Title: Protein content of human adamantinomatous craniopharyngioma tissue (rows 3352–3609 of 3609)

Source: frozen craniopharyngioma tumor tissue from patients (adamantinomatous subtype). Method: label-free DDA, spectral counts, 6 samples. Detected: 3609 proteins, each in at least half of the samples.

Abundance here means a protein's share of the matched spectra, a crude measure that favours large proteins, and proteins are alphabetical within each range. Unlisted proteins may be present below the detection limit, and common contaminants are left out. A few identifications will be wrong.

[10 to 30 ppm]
gene	accession	protein name
AARSD1	Q9BTE6	Alanyl-tRNA editing protein Aarsd1
ABR	Q12979	Active breakpoint cluster region-related protein
ACACA	Q13085	Acetyl-CoA carboxylase 1
ACP6	Q9NPH0	Lysophosphatidic acid phosphatase type 6
ADAM17	P78536	Disintegrin and metalloproteinase domain-containing protein 17
ADAM9	Q13443	Disintegrin and metalloproteinase domain-containing protein 9
ADAMTSL2	Q86TH1	ADAMTS-like protein 2
AGAP3	Q96P47	Arf-GAP with GTPase, ANK repeat and PH domain-containing protein 3
AGFG1	P52594	Arf-GAP domain and FG repeat-containing protein 1
AMPD3	Q01432	AMP deaminase 3
ANO10	Q9NW15	Anoctamin-10
ARFGAP1	Q8N6T3	ADP-ribosylation factor GTPase-activating protein 1
ARFIP1	P53367	Arfaptin-1
ARGLU1	Q9NWB6	Arginine and glutamate-rich protein 1
ARID1B	Q8NFD5	AT-rich interactive domain-containing protein 1B
ARMCX3	Q9UH62	Armadillo repeat-containing X-linked protein 3
ARRB1	P49407	Beta-arrestin-1
ASH1L	Q9NR48	Histone-lysine N-methyltransferase ASH1L
ATP5IF1	Q9UII2	ATPase inhibitor, mitochondrial
ATRX	P46100	Transcriptional regulator ATRX
BBS9	Q3SYG4	Protein PTHB1
BMP2K	Q9NSY1	BMP-2-inducible protein kinase
BRD4	O60885	Bromodomain-containing protein 4
BRME1	Q0VDD7	Break repair meiotic recombinase recruitment factor 1
BSCL2	Q96G97	Seipin
C2CD5	Q86YS7	C2 domain-containing protein 5
CALHM5	Q8N5C1	Calcium homeostasis modulator protein 5
CARHSP1	Q9Y2V2	Calcium-regulated heat-stable protein 1
CARS2	Q9HA77	Probable cysteine--tRNA ligase, mitochondrial
CCDC6	Q16204	Coiled-coil domain-containing protein 6
CCNY	Q8ND76	Cyclin-Y
CD5L	O43866	CD5 antigen-like
CDC16	Q13042	Cell division cycle protein 16 homolog
CDCP1	Q9H5V8	CUB domain-containing protein 1
CHAMP1	Q96JM3	Chromosome alignment-maintaining phosphoprotein 1
CHD2	O14647	Chromodomain-helicase-DNA-binding protein 2
CHORDC1	Q9UHD1	Cysteine and histidine-rich domain-containing protein 1
CLASP1	Q7Z460	CLIP-associating protein 1
CLEC3B	P05452	Tetranectin
CLIP1	P30622	CAP-Gly domain-containing linker protein 1
CMBL	Q96DG6	Carboxymethylenebutenolidase homolog
CMC1	Q7Z7K0	COX assembly mitochondrial protein homolog
COG5	Q9UP83	Conserved oligomeric Golgi complex subunit 5
COL5A1	P20908	Collagen alpha-1(V) chain
COMMD5	Q9GZQ3	COMM domain-containing protein 5
COTL1	Q14019	Coactosin-like protein
CPM	P14384	Carboxypeptidase M
CTSH	P09668	Pro-cathepsin H
CUL1	Q13616	Cullin-1
CUL2	Q13617	Cullin-2
CUL4A	Q13619	Cullin-4A
DCLK2	Q8N568	Serine/threonine-protein kinase DCLK2
DDX39A	O00148	ATP-dependent RNA helicase DDX39A
DGAT1	O75907	Diacylglycerol O-acyltransferase 1
DGKE	P52429	Diacylglycerol kinase epsilon
DGKG	P49619	Diacylglycerol kinase gamma
DHX40	Q8IX18	Probable ATP-dependent RNA helicase DHX40
DMTN	Q08495	Dematin
DNAJA4	Q8WW22	DnaJ homolog subfamily A member 4
DOCK8	Q8NF50	Dedicator of cytokinesis protein 8
DPY30	Q9C005	Protein dpy-30 homolog
EI24	O14681	Etoposide-induced protein 2.4 homolog
ELAVL2	Q12926	ELAV-like protein 2
ELP2	Q6IA86	Elongator complex protein 2
EMILIN3	Q9NT22	EMILIN-3
EML5	Q05BV3	Echinoderm microtubule-associated protein-like 5
ERBIN	Q96RT1	Erbin
ERO1B	Q86YB8	ERO1-like protein beta
EXOSC3	Q9NQT5	Exosome complex component RRP40
F5	P12259	Coagulation factor V
FAM114A2	Q9NRY5	Protein FAM114A2
FAM177A1	Q8N128	Protein FAM177A1
FAM234A	Q9H0X4	Protein FAM234A
FAM241B	Q96D05	Protein FAM241B
FCHSD1	Q86WN1	F-BAR and double SH3 domains protein 1
FCSK	Q8N0W3	L-fucose kinase
FGL2	Q14314	Fibroleukin
FN3K	Q9H479	Fructosamine-3-kinase
FOXRED1	Q96CU9	FAD-dependent oxidoreductase domain-containing protein 1
FRYL	O94915	Protein furry homolog-like
FXN	Q16595	Frataxin, mitochondrial
FYB2	Q5VWT5	FYN-binding protein 2
FYCO1	Q9BQS8	FYVE and coiled-coil domain-containing protein 1
GALNT1	Q10472	Polypeptide N-acetylgalactosaminyltransferase 1
GAS6	Q14393	Growth arrest-specific protein 6
GATAD2A	Q86YP4	Transcriptional repressor p66-alpha
GET1	O00258	Guided entry of tail-anchored proteins factor 1
GIT1	Q9Y2X7	ARF GTPase-activating protein GIT1
GNG3	P63215	Guanine nucleotide-binding protein G(I)/G(S)/G(O) subunit gamma-3
GNPDA2	Q8TDQ7	Glucosamine-6-phosphate deaminase 2
GON4L	Q3T8J9	GON-4-like protein
GP1BA	P07359	Platelet glycoprotein Ib alpha chain
GP9	P14770	Platelet glycoprotein IX
GRAMD4	Q6IC98	GRAM domain-containing protein 4
GSDMD	P57764	Gasdermin-D
GTF2F1	P35269	General transcription factor IIF subunit 1
GUK1	Q16774	Guanylate kinase
HECTD4	Q9Y4D8	Probable E3 ubiquitin-protein ligase HECTD4
HMG20A	Q9NP66	High mobility group protein 20A
HYCC1	Q9BYI3	Hyccin
ICA1L	Q8NDH6	Islet cell autoantigen 1-like protein
IGFBP4	P22692	Insulin-like growth factor-binding protein 4
IGHV5-51	A0A0C4DH38	Immunoglobulin heavy variable 5-51
IGKV4-1	P06312	Immunoglobulin kappa variable 4-1
INSR	P06213	Insulin receptor
INTS10	Q9NVR2	Integrator complex subunit 10
INTS3	Q68E01	Integrator complex subunit 3
INTS9	Q9NV88	Integrator complex subunit 9
ITGAX	P20702	Integrin alpha-X
ITSN1	Q15811	Intersectin-1
KCNAB2	Q13303	Voltage-gated potassium channel subunit beta-2
KDM3B	Q7LBC6	Lysine-specific demethylase 3B
KIAA0319L	Q8IZA0	Dyslexia-associated protein KIAA0319-like protein
KLHL22	Q53GT1	Kelch-like protein 22
LEFTY2	O00292	Left-right determination factor 2
LPGAT1	Q92604	Acyl-CoA:lysophosphatidylglycerol acyltransferase 1
LRRC4B	Q9NT99	Leucine-rich repeat-containing protein 4B
LRRC57	Q8N9N7	Leucine-rich repeat-containing protein 57
LSM8	O95777	U6 snRNA-associated Sm-like protein LSm8
LYPLA1	O75608	Acyl-protein thioesterase 1
LYPLA2	O95372	Acyl-protein thioesterase 2
LZIC	Q8WZA0	Protein LZIC
MAGED2	Q9UNF1	Melanoma-associated antigen D2
MARK3	P27448	MAP/microtubule affinity-regulating kinase 3
MBD1	Q9UIS9	Methyl-CpG-binding domain protein 1
MED1	Q15648	Mediator of RNA polymerase II transcription subunit 1
MEMO1	Q9Y316	Protein MEMO1
MEPCE	Q7L2J0	7SK snRNA methylphosphate capping enzyme
MGARP	Q8TDB4	Protein MGARP
MME	P08473	Neprilysin
MMP24OS	A0A0U1RRL7	Protein MMP24OS
MPP7	Q5T2T1	MAGUK p55 subfamily member 7
MRPL10	Q7Z7H8	Large ribosomal subunit protein uL10m
MRPL17	Q9NRX2	Large ribosomal subunit protein bL17m
MRPL51	Q4U2R6	Large ribosomal subunit protein mL51
MRPL58	Q14197	Large ribosomal subunit protein mL62
MRPS6	P82932	Small ribosomal subunit protein bS6m
MXRA5	Q9NR99	Matrix-remodeling-associated protein 5
MYLK	Q15746	Myosin light chain kinase, smooth muscle
NAA10	P41227	N-alpha-acetyltransferase 10
NAGA	P17050	Alpha-N-acetylgalactosaminidase
NARS2	Q96I59	Asparaginyl-tRNA synthetase
NEBL	O76041	Nebulette
NIFK	Q9BYG3	MKI67 FHA domain-interacting nucleolar phosphoprotein
NME7	Q9Y5B8	Nucleoside diphosphate kinase homolog 7
NRP1	O14786	Neuropilin-1
NUP50	Q9UKX7	Nuclear pore complex protein Nup50
NUP58	Q9BVL2	Nucleoporin p58/p45
OPLAH	O14841	5-oxoprolinase
OSCP1	Q8WVF1	Protein OSCP1
OSGEPL1	Q9H4B0	tRNA N6-adenosine threonylcarbamoyltransferase, mitochondrial
OSTM1	Q86WC4	Osteopetrosis-associated transmembrane protein 1
P2RX4	Q99571	P2X purinoceptor 4
PCM1	Q15154	Pericentriolar material 1 protein
PEX14	O75381	Peroxisomal membrane protein PEX14
PGS1	Q32NB8	CDP-diacylglycerol--glycerol-3-phosphate 3-phosphatidyltransferase, mitochondrial
PHLDB1	Q86UU1	Pleckstrin homology-like domain family B member 1
PIEZO1	Q92508	Piezo-type mechanosensitive ion channel component 1
PLEKHA7	Q6IQ23	Pleckstrin homology domain-containing family A member 7
PLPP1	O14494	Phospholipid phosphatase 1
PNMA1	Q8ND90	Paraneoplastic antigen Ma1
PODN	Q7Z5L7	Podocan
POLDIP3	Q9BY77	Polymerase delta-interacting protein 3
PPFIBP2	Q8ND30	Liprin-beta-2
PPIG	Q13427	Peptidyl-prolyl cis-trans isomerase G
PPP4C	P60510	Serine/threonine-protein phosphatase 4 catalytic subunit
PREPL	Q4J6C6	Prolyl endopeptidase-like
PRRC2A	P48634	Protein PRRC2A
PTPN6	P29350	Tyrosine-protein phosphatase non-receptor type 6
PTPRG	P23470	Receptor-type tyrosine-protein phosphatase gamma
PTPRS	Q13332	Receptor-type tyrosine-protein phosphatase S
Q6ZSR9	Q6ZSR9	Uncharacterized protein FLJ45252
RABGEF1	Q9UJ41	Rab5 GDP/GTP exchange factor
RBM15B	Q8NDT2	Putative RNA-binding protein 15B
RBM22	Q9NW64	Pre-mRNA-splicing factor RBM22
RBX1	P62877	E3 ubiquitin-protein ligase RBX1
RCN2	Q14257	Reticulocalbin-2
RCN3	Q96D15	Reticulocalbin-3
RIGI	O95786	Antiviral innate immune response receptor RIG-I
RIN1	Q13671	Ras and Rab interactor 1
RINT1	Q6NUQ1	RAD50-interacting protein 1
ROGDI	Q9GZN7	Protein rogdi homolog
RPIA	P49247	Ribose-5-phosphate isomerase
RPP30	P78346	Ribonuclease P protein subunit p30
RSF1	Q96T23	Remodeling and spacing factor 1
RUNX1	Q01196	Runt-related transcription factor 1
S100A1	P23297	Protein S100-A1
S100P	P25815	Protein S100-P
SCAMP3	O14828	Secretory carrier-associated membrane protein 3
SCPEP1	Q9HB40	Retinoid-inducible serine carboxypeptidase
SDC2	P34741	Syndecan-2
SEC24A	O95486	Protein transport protein Sec24A
SEMA3B	Q13214	Semaphorin-3B
SEPTIN4	O43236	Septin-4
SHOC2	Q9UQ13	Leucine-rich repeat protein SHOC-2
SLC25A25	Q6KCM7	Mitochondrial adenyl nucleotide antiporter SLC25A25
SLC27A3	Q5K4L6	Long-chain fatty acid transport protein 3
SLC35A2	P78381	UDP-galactose translocator
SLC38A10	Q9HBR0	Solute carrier family 38 member 10
SNCA	P37840	Alpha-synuclein
SNF8	Q96H20	Vacuolar-sorting protein SNF8
SNX12	Q9UMY4	Sorting nexin-12
SPRYD4	Q8WW59	SPRY domain-containing protein 4
STAM	Q92783	Signal transducing adapter molecule 1
STIM2	Q9P246	Stromal interaction molecule 2
STMN1	P16949	Stathmin
SUPT6H	Q7KZ85	Transcription elongation factor SPT6
SV2A	Q7L0J3	Synaptic vesicle glycoprotein 2A
SYNE3	Q6ZMZ3	Nesprin-3
TACO1	Q9BSH4	Translational activator of cytochrome c oxidase 1
TAF6	P49848	Transcription initiation factor TFIID subunit 6
TBC1D15	Q8TC07	TBC1 domain family member 15
TBC1D9B	Q66K14	TBC1 domain family member 9B
TBCB	Q99426	Tubulin-folding cofactor B
TCF25	Q9BQ70	Ribosome quality control complex subunit TCF25
TGOLN2	O43493	Trans-Golgi network integral membrane protein 2
THOC3	Q96J01	THO complex subunit 3
TK2	O00142	Thymidine kinase 2, mitochondrial
TMEM106B	Q9NUM4	Transmembrane protein 106B
TMEM120A	Q9BXJ8	Transmembrane protein 120A
TMEM175	Q9BSA9	Endosomal/lysosomal proton channel TMEM175
TMEM256	Q8N2U0	Transmembrane protein 256
TMEM63A	O94886	Mechanosensitive cation channel TMEM63A
TMUB1	Q9BVT8	Transmembrane and ubiquitin-like domain-containing protein 1
TMX2	Q9Y320	Thioredoxin-related transmembrane protein 2
TPD52	P55327	Tumor protein D52
TPST1	O60507	Protein-tyrosine sulfotransferase 1
TRIM22	Q8IYM9	E3 ubiquitin-protein ligase TRIM22
TRIM3	O75382	Tripartite motif-containing protein 3
TRIM56	Q9BRZ2	E3 ubiquitin-protein ligase TRIM56
TRNT1	Q96Q11	CCA tRNA nucleotidyltransferase 1, mitochondrial
TSC2	P49815	Tuberin
TSPEAR	Q8WU66	Thrombospondin-type laminin G domain and EAR repeat-containing protein
TTC1	Q99614	Tetratricopeptide repeat protein 1
TTC38	Q5R3I4	Tetratricopeptide repeat protein 38
TUBGCP2	Q9BSJ2	Gamma-tubulin complex component 2
TUSC3	Q13454	Dolichyl-diphosphooligosaccharide--protein glycosyltransferase subunit TUSC3
TXNDC15	Q96J42	Thioredoxin domain-containing protein 15
UBE2K	P61086	Ubiquitin-conjugating enzyme E2 K
UBR5	O95071	E3 ubiquitin-protein ligase UBR5
UGGT2	Q9NYU1	UDP-glucose:glycoprotein glucosyltransferase 2
UMPS	P11172	Uridine 5'-monophosphate synthase
UQCC2	Q9BRT2	Ubiquinol-cytochrome c reductase complex assembly factor 2
URB1	O60287	Nucleolar pre-ribosomal-associated protein 1
VANGL1	Q8TAA9	Vang-like protein 1
VEZF1	Q14119	Vascular endothelial zinc finger 1
VIPAS39	Q9H9C1	Spermatogenesis-defective protein 39 homolog
VPS13D	Q5THJ4	Intermembrane lipid transfer protein VPS13D
VPS25	Q9BRG1	Vacuolar protein-sorting-associated protein 25
VPS50	Q96JG6	Syndetin
WARS2	Q9UGM6	Tryptophan--tRNA ligase, mitochondrial
WDR12	Q9GZL7	Ribosome biogenesis protein WDR12
WDR13	Q9H1Z4	WD repeat-containing protein 13
YIF1A	O95070	Protein YIF1A
YME1L1	Q96TA2	ATP-dependent zinc metalloprotease YME1L1
ZC3H4	Q9UPT8	Zinc finger CCCH domain-containing protein 4
ZC3HC1	Q86WB0	Zinc finger C3HC-type protein 1
ZNF326	Q5BKZ1	DBIRD complex subunit ZNF326